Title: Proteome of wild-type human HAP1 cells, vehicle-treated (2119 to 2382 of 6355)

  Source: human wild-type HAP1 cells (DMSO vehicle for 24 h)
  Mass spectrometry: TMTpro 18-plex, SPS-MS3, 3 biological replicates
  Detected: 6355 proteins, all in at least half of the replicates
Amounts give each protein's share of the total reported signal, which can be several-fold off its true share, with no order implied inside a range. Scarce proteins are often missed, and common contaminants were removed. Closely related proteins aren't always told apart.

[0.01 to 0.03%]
  AAAS – Aladin [Q9NRG9]
  ACADSB – Short/branched chain specific acyl-CoA dehydrogenase, mitochondrial [P45954]
  ACY1 – Aminoacylase-1 [Q03154]
  AFG2B – ATPase family gene 2 protein homolog B [Q9BVQ7]
  AGO2 – Protein argonaute-2 [Q9UKV8]
  AKAP8L – A-kinase anchor protein 8-like [Q9ULX6]
  AMPD2 – AMP deaminase 2 [Q01433]
  ANLN – Anillin [Q9NQW6]
  APOOL – MICOS complex subunit MIC27 [Q6UXV4]
  ARAP1 – Arf-GAP with Rho-GAP domain, ANK repeat and PH domain-containing protein 1 [Q96P48]
  ARFGAP2 – ADP-ribosylation factor GTPase-activating protein 2 [Q8N6H7]
  ARL1 – ADP-ribosylation factor-like protein 1 [P40616]
  ATAD3A – ATPase family AAA domain-containing protein 3A [Q9NVI7]
  ATP5MC2/ATP5MC3/ATP5MC1 – ATP synthase F(0) complex subunit C2, mitochondrial [Q06055]
  ATP5PF – ATP synthase peripheral stalk subunit F6, mitochondrial [P18859]
  ATR – Serine/threonine-protein kinase ATR [Q13535]
  AUP1 – Lipid droplet-regulating VLDL assembly factor AUP1 [Q9Y679]
  BCS1L – Mitochondrial chaperone BCS1 [Q9Y276]
  C9orf78 – Splicing factor C9orf78 [Q9NZ63]
  CAPZA2 – F-actin-capping protein subunit alpha-2 [P47755]
  CARHSP1 – Calcium-regulated heat-stable protein 1 [Q9Y2V2]
  CASP3 – Caspase-3 [P42574]
  CBX2 – Chromobox protein homolog 2 [Q14781]
  CCZ1B/CCZ1 – Vacuolar fusion protein CCZ1 homolog B [P86790]
  CD44 – CD44 antigen [P16070]
  CDC16 – Cell division cycle protein 16 homolog [Q13042]
  CDC40 – Pre-mRNA-processing factor 17 [O60508]
  CDK7 – Cyclin-dependent kinase 7 [P50613]
  CHD3 – Chromodomain-helicase-DNA-binding protein 3 [Q12873]
  CHMP3 – Charged multivesicular body protein 3 [Q9Y3E7]
  CHMP5 – Charged multivesicular body protein 5 [Q9NZZ3]
  CHTOP – Chromatin target of PRMT1 protein [Q9Y3Y2]
  CISD1 – CDGSH iron-sulfur domain-containing protein 1 [Q9NZ45]
  CLPTM1 – Putative lipid scramblase CLPTM1 [O96005]
  COG4 – Conserved oligomeric Golgi complex subunit 4 [Q9H9E3]
  COMMD9 – COMM domain-containing protein 9 [Q9P000]
  COPS8 – COP9 signalosome complex subunit 8 [Q99627]
  CORO1A – Coronin-1A [P31146]
  COX5A – Cytochrome c oxidase subunit 5A, mitochondrial [P20674]
  COX6C – Cytochrome c oxidase subunit 6C [P09669]
  CSTB – Cystatin-B [P04080]
  CSTF2T – Cleavage stimulation factor subunit 2 tau variant [Q9H0L4]
  CTPS2 – CTP synthase 2 [Q9NRF8]
  DAG1 – Dystroglycan 1 [Q14118]
  DCK – Deoxycytidine kinase [P27707]
  DCPS – m7GpppX diphosphatase [Q96C86]
  DCTPP1 – dCTP pyrophosphatase 1 [Q9H773]
  DDAH1 – N(G),N(G)-dimethylarginine dimethylaminohydrolase 1 [O94760]
  DDAH2 – Putative hydrolase DDAH2 [O95865]
  DHCR24 – Delta(24)-sterol reductase [Q15392]
  DHPS – Deoxyhypusine synthase [P49366]
  DHRS7 – Dehydrogenase/reductase SDR family member 7 [Q9Y394]
  DHTKD1 – 2-oxoadipate dehydrogenase complex component E1 [Q96HY7]
  DUS3L – tRNA-dihydrouridine(47) synthase [NAD(P)(+)]-like [Q96G46]
  DYNLRB1 – Dynein light chain roadblock-type 1 [Q9NP97]
  EEFSEC – Selenocysteine-specific elongation factor [P57772]
  EHMT2 – Histone-lysine N-methyltransferase EHMT2 [Q96KQ7]
  EIF4A2 – Eukaryotic initiation factor 4A-II [Q14240]
  EP400 – E1A-binding protein p400 [Q96L91]
  ERLIN2 – Erlin-2 [O94905]
  ESYT2 – Extended synaptotagmin-2 [A0FGR8]
  EXOC2 – Exocyst complex component 2 [Q96KP1]
  EXOC4 – Exocyst complex component 4 [Q96A65]
  EXOSC2 – Exosome complex component RRP4 [Q13868]
  EXOSC3 – Exosome complex component RRP40 [Q9NQT5]
  FAH – Fumarylacetoacetase [P16930]
  FAM162A – Protein FAM162A [Q96A26]
  FBXO22 – F-box only protein 22 [Q8NEZ5]
  FLAD1 – FAD synthase [Q8NFF5]
  FOCAD – Focadhesin [Q5VW36]
  FRG1 – Protein FRG1 [Q14331]
  FTO – Alpha-ketoglutarate-dependent dioxygenase FTO [Q9C0B1]
  GABARAPL2 – Gamma-aminobutyric acid receptor-associated protein-like 2 [P60520]
  GINS3 – DNA replication complex GINS protein PSF3 [Q9BRX5]
  GLS – Glutaminase kidney isoform, mitochondrial [O94925]
  GMFB – Glia maturation factor beta [P60983]
  GNL1 – Guanine nucleotide-binding protein-like 1 [P36915]
  GNL3L – Guanine nucleotide-binding protein-like 3-like protein [Q9NVN8]
  GOLGA2 – Golgin subfamily A member 2 [Q08379]
  GOLGA4 – Golgin subfamily A member 4 [Q13439]
  GOLIM4 – Golgi integral membrane protein 4 [O00461]
  GOLPH3 – Golgi phosphoprotein 3 [Q9H4A6]
  GPC4 – Glypican-4 [O75487]
  GSN – Gelsolin [P06396]
  GTF2B – Transcription initiation factor IIB [Q00403]
  GTPBP10 – GTP-binding protein 10 [A4D1E9]
  H3-7 – Histone H3-7 [Q5TEC6]
  HDHD5 – Haloacid dehalogenase-like hydrolase domain-containing 5 [Q9BXW7]
  HEATR3 – HEAT repeat-containing protein 3 [Q7Z4Q2]
  HEATR6 – HEAT repeat-containing protein 6 [Q6AI08]
  HERC1 – Probable E3 ubiquitin-protein ligase HERC1 [Q15751]
  HERC2 – E3 ubiquitin-protein ligase HERC2 [O95714]
  HERC4 – Probable E3 ubiquitin-protein ligase HERC4 [Q5GLZ8]
  HINT1 – Adenosine 5'-monophosphoramidase HINT1 [P49773]
  HMG20A – High mobility group protein 20A [Q9NP66]
  HPF1 – Histone PARylation factor 1 [Q9NWY4]
  HSBP1 – Heat shock factor-binding protein 1 [O75506]
  HSPA12A – Heat shock 70 kDa protein 12A [O43301]
  HYPK – Huntingtin-interacting protein K [Q9NX55]
  IMPA1 – Inositol monophosphatase 1 [P29218]
  IMPDH1 – Inosine-5'-monophosphate dehydrogenase 1 [P20839]
  INTS4 – Integrator complex subunit 4 [Q96HW7]
  IRF2BP2 – Interferon regulatory factor 2-binding protein 2 [Q7Z5L9]
  ISY1 – Pre-mRNA-splicing factor ISY1 homolog [Q9ULR0]
  ISYNA1 – Inositol-3-phosphate synthase 1 [Q9NPH2]
  KIFC1 – Kinesin-like protein KIFC1 [Q9BW19]
  KIN – DNA/RNA-binding protein KIN17 [O60870]
  KLF4 – Krueppel-like factor 4 [O43474]
  KRI1 – Protein KRI1 homolog [Q8N9T8]
  LLGL1 – Lethal(2) giant larvae protein homolog 1 [Q15334]
  LSM14A – Protein LSM14 homolog A [Q8ND56]
  LSM14B – Protein LSM14 homolog B [Q9BX40]
  LTV1 – Protein LTV1 homolog [Q96GA3]
  LUC7L – Putative RNA-binding protein Luc7-like 1 [Q9NQ29]
  LUZP1 – Leucine zipper protein 1 [Q86V48]
  LZTFL1 – Leucine zipper transcription factor-like protein 1 [Q9NQ48]
  MAD1L1 – Mitotic spindle assembly checkpoint protein MAD1 [Q9Y6D9]
  MED14 – Mediator of RNA polymerase II transcription subunit 14 [O60244]
  MED15 – Mediator of RNA polymerase II transcription subunit 15 [Q96RN5]
  MED17 – Mediator of RNA polymerase II transcription subunit 17 [Q9NVC6]
  MED18 – Mediator of RNA polymerase II transcription subunit 18 [Q9BUE0]
  MED23 – Mediator of RNA polymerase II transcription subunit 23 [Q9ULK4]
  METAP1 – Methionine aminopeptidase 1 [P53582]
  METTL13 – eEF1A lysine and N-terminal methyltransferase [Q8N6R0]
  MNAT1 – CDK-activating kinase assembly factor MAT1 [P51948]
  MOB1A/MOB1B – MOB kinase activator 1A [Q9H8S9]
  MPDU1 – Mannose-P-dolichol utilization defect 1 protein [O75352]
  MRPL44 – Large ribosomal subunit protein mL44 [Q9H9J2]
  MRPL46 – Large ribosomal subunit protein mL46 [Q9H2W6]
  MRPS28 – Small ribosomal subunit protein bS1m [Q9Y2Q9]
  MRPS34 – Small ribosomal subunit protein mS34 [P82930]
  MRPS7 – Small ribosomal subunit protein uS7m [Q9Y2R9]
  MT-CO2 – Cytochrome c oxidase subunit 2 [P00403]
  MTHFS – 5-formyltetrahydrofolate cyclo-ligase [P49914]
  MYCBP2 – E3 ubiquitin-protein ligase MYCBP2 [O75592]
  MYO10 – Unconventional myosin-X [Q9HD67]
  NARS2 – Asparaginyl-tRNA synthetase [Q96I59]
  NDUFB11 – NADH dehydrogenase [ubiquinone] 1 beta subcomplex subunit 11, mitochondrial [Q9NX14]
  NELFA – Negative elongation factor A [Q9H3P2]
  NFYC – Nuclear transcription factor Y subunit gamma [Q13952]
  NIF3L1 – NIF3-like protein 1 [Q9GZT8]
  NIPSNAP2 – Protein NipSnap homolog 2 [O75323]
  NOM1 – Nucleolar MIF4G domain-containing protein 1 [Q5C9Z4]
  NOP53 – Ribosome biogenesis protein NOP53 [Q9NZM5]
  NT5C3A – Cytosolic 5'-nucleotidase 3A [Q9H0P0]
  NT5DC1 – 5'-nucleotidase domain-containing protein 1 [Q5TFE4]
  NT5DC2 – 5'-nucleotidase domain-containing protein 2 [Q9H857]
  NUP35 – Nucleoporin NUP35 [Q8NFH5]
  NUP37 – Nucleoporin Nup37 [Q8NFH4]
  OCIAD1 – OCIA domain-containing protein 1 [Q9NX40]
  PAFAH1B3 – Platelet-activating factor acetylhydrolase IB subunit alpha1 [Q15102]
  PANK4 – 4'-phosphopantetheine phosphatase [Q9NVE7]
  PARVB – Beta-parvin [Q9HBI1]
  PAXBP1 – PAX3- and PAX7-binding protein 1 [Q9Y5B6]
  PDCD4 – Programmed cell death protein 4 [Q53EL6]
  PDCD6 – Programmed cell death protein 6 [O75340]
  PDLIM7 – PDZ and LIM domain protein 7 [Q9NR12]
  PEPD – Xaa-Pro dipeptidase [P12955]
  PEX19 – Peroxisomal biogenesis factor 19 [P40855]
  PFN2 – Profilin-2 [P35080]
  PGM1 – Phosphoglucomutase-1 [P36871]
  PHF3 – PHD finger protein 3 [Q92576]
  PHPT1 – 14 kDa phosphohistidine phosphatase [Q9NRX4]
  PIK3C3 – Phosphatidylinositol 3-kinase catalytic subunit type 3 [Q8NEB9]
  PITHD1 – PITH domain-containing protein 1 [Q9GZP4]
  PM20D2 – Xaa-Arg dipeptidase [Q8IYS1]
  PMVK – Phosphomevalonate kinase [Q15126]
  PNMA2 – Paraneoplastic antigen Ma2 [Q9UL42]
  POGLUT2 – Protein O-glucosyltransferase 2 [Q6UW63]
  POGLUT3 – Protein O-glucosyltransferase 3 [Q7Z4H8]
  POLA2 – DNA polymerase alpha subunit B [Q14181]
  POLR2G – DNA-directed RNA polymerase II subunit RPB7 [P62487]
  POLR2H – DNA-directed RNA polymerases I, II, and III subunit RPABC3 [P52434]
  POLR3B – DNA-directed RNA polymerase III subunit RPC2 [Q9NW08]
  PPP1R14B – Protein phosphatase 1 regulatory subunit 14B [Q96C90]
  PPT1 – Palmitoyl-protein thioesterase 1 [P50897]
  PRCP – Lysosomal Pro-X carboxypeptidase [P42785]
  PRKAG1 – 5'-AMP-activated protein kinase subunit gamma-1 [P54619]
  PRKAR1A – cAMP-dependent protein kinase type I-alpha regulatory subunit [P10644]
  PRPS1 – Ribose-phosphate pyrophosphokinase 1 [P60891]
  PTBP2 – Polypyrimidine tract-binding protein 2 [Q9UKA9]
  QSOX2 – Sulfhydryl oxidase 2 [Q6ZRP7]
  RAB21 – Ras-related protein Rab-21 [Q9UL25]
  RAP1B/RAP1BL – Ras-related protein Rap-1b [P61224]
  RARS2 – Probable arginine--tRNA ligase, mitochondrial [Q5T160]
  RBM27 – RNA-binding protein 27 [Q9P2N5]
  RBM8A – RNA-binding protein 8A [Q9Y5S9]
  RCOR1 – REST corepressor 1 [Q9UKL0]
  RDH11 – Retinol dehydrogenase 11 [Q8TC12]
  RELA – Transcription factor p65 [Q04206]
  RNF214 – RING finger protein 214 [Q8ND24]
  RNPS1 – RNA-binding protein with serine-rich domain 1 [Q15287]
  RPA3 – Replication protein A 14 kDa subunit [P35244]
  RPAP1 – RNA polymerase II-associated protein 1 [Q9BWH6]
  RPL26 – Large ribosomal subunit protein uL24 [P61254]
  RPL37 – Large ribosomal subunit protein eL37 [P61927]
  RRP7A – Ribosomal RNA-processing protein 7 homolog A [Q9Y3A4]
  RTN1 – Reticulon-1 [Q16799]
  RUFY1 – RUN and FYVE domain-containing protein 1 [Q96T51]
  SARS2 – Serine--tRNA ligase, mitochondrial [Q9NP81]
  SCYL2 – SCY1-like protein 2 [Q6P3W7]
  SEC22B – Vesicle-trafficking protein SEC22b [O75396]
  SEC62 – Translocation protein SEC62 [Q99442]
  SEL1L – Protein sel-1 homolog 1 [Q9UBV2]
  SELENOH – Selenoprotein H [Q8IZQ5]
  SERPINB1 – Leukocyte elastase inhibitor [P30740]
  SH3GL3 – Endophilin-A3 [Q99963]
  SLC16A3 – Monocarboxylate transporter 4 [O15427]
  SLC25A6 – ADP/ATP translocase 3 [P12236]
  SLX9 – Ribosome biogenesis protein SLX9 homolog [Q9NSI2]
  SMARCE1 – SWI/SNF-related matrix-associated actin-dependent regulator of chromatin subfamily E member 1 [Q969G3]
  SNU13 – NHP2-like protein 1 [P55769]
  SNX1 – Sorting nexin-1 [Q13596]
  SPDL1 – Protein Spindly [Q96EA4]
  SPEN – Msx2-interacting protein [Q96T58]
  SPG21 – Maspardin [Q9NZD8]
  SQLE – Squalene monooxygenase [Q14534]
  SRFBP1 – Serum response factor-binding protein 1 [Q8NEF9]
  SRPK2 – SRSF protein kinase 2 [P78362]
  SRSF5 – Serine/arginine-rich splicing factor 5 [Q13243]
  SULT1A4/SULT1A3/SULT1A1 – Sulfotransferase 1A4 [P0DMN0]
  SUN1 – SUN domain-containing protein 1 [O94901]
  TACO1 – Translational activator of cytochrome c oxidase 1 [Q9BSH4]
  TBCC – Tubulin-specific chaperone C [Q15814]
  TCAF1 – TRPM8 channel-associated factor 1 [Q9Y4C2]
  TGS1 – Trimethylguanosine synthase [Q96RS0]
  TIGAR – Fructose-2,6-bisphosphatase TIGAR [Q9NQ88]
  TIPRL – TIP41-like protein [O75663]
  TLE3 – Transducin-like enhancer protein 3 [Q04726]
  TMX2 – Thioredoxin-related transmembrane protein 2 [Q9Y320]
  TNS3 – Tensin-3 [Q68CZ2]
  TOMM20 – Mitochondrial import receptor subunit TOM20 homolog [Q15388]
  TOMM5 – Mitochondrial import receptor subunit TOM5 homolog [Q8N4H5]
  TPM2 – Tropomyosin beta chain [P07951]
  TRAF2 – TNF receptor-associated factor 2 [Q12933]
  TRIP11 – Thyroid receptor-interacting protein 11 [Q15643]
  TRIP6 – Thyroid receptor-interacting protein 6 [Q15654]
  TRMT1 – tRNA (guanine(26)-N(2))-dimethyltransferase [Q9NXH9]
  TRNT1 – CCA tRNA nucleotidyltransferase 1, mitochondrial [Q96Q11]
  TTC5 – Tetratricopeptide repeat protein 5 [Q8N0Z6]
  TXNDC17 – Thioredoxin domain-containing protein 17 [Q9BRA2]
  UACA – Uveal autoantigen with coiled-coil domains and ankyrin repeats [Q9BZF9]
  UBQLN2 – Ubiquilin-2 [Q9UHD9]
  UBXN1 – UBX domain-containing protein 1 [Q04323]
  UCHL3 – Ubiquitin carboxyl-terminal hydrolase isozyme L3 [P15374]
  USP47 – Ubiquitin carboxyl-terminal hydrolase 47 [Q96K76]
  VAC14 – Protein VAC14 homolog [Q08AM6]
  VAV2 – Guanine nucleotide exchange factor VAV2 [P52735]
  VCPIP1 – Deubiquitinating protein VCPIP1 [Q96JH7]
  VPS4B – Vacuolar protein sorting-associated protein 4B [O75351]
  WDR4 – tRNA (guanine-N(7)-)-methyltransferase non-catalytic subunit WDR4 [P57081]
  WDR48 – WD repeat-containing protein 48 [Q8TAF3]
  XPC – DNA repair protein complementing XP-C cells [Q01831]
  YARS2 – Tyrosine--tRNA ligase, mitochondrial [Q9Y2Z4]
  YBX3 – Y-box-binding protein 3 [P16989]
  ZC3HC1 – Zinc finger C3HC-type protein 1 [Q86WB0]
  ZMYM2 – Zinc finger MYM-type protein 2 [Q9UBW7]
  ZNF512 – Zinc finger protein 512 [Q96ME7]

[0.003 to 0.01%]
  GPCPD1 – Glycerophosphocholine phosphodiesterase GPCPD1 [Q9NPB8]
  GPD1L – Glycerol-3-phosphate dehydrogenase 1-like protein [Q8N335]
  MCCC2 – Methylcrotonoyl-CoA carboxylase beta chain, mitochondrial [Q9HCC0]
  NPM3 – Nucleoplasmin-3 [O75607]
  PLS1 – Plastin-1 [Q14651]
  TWF2 – Twinfilin-2 [Q6IBS0]